TG 16:0_22:4_22:5

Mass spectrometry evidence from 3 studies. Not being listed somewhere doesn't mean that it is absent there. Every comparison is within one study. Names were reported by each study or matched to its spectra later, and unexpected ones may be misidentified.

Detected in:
MIA PaCa-2 cells (Homo sapiens)  1 study
PANC-1 cells (Homo sapiens)  1 study
retina (Mus musculus)  1 study
blood plasma (Rattus norvegicus)  1 study

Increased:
blood plasma of rats fed a high-fat diet vs blood plasma of rats fed a low-fat control diet | high-fat diet vs low-fat control diet, before meal | 3.3× (n=10)
blood plasma of rats fed a high-fat diet vs blood plasma of rats fed a low-fat control diet | high-fat diet vs low-fat control diet, after meal | 1.7× (n=10)

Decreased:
blood plasma of rats fed a high-fat diet | after meal vs before meal, high-fat diet | 2× (n=10)